Title: Hypsibius exemplaris BV898_04399 (Tumor protein D54)

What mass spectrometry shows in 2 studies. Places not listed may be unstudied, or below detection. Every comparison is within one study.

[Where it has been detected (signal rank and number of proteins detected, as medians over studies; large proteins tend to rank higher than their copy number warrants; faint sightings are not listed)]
  whole body: no. 540 of 2000 (1 study)
  whole organism: no. 800 of 2700 (1 study)

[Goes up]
  500 Gy gamma irradiation with 18 h recovery vs untreated, in whole adult Hypsibius exemplaris tardigrades: 1.8-fold (n=3)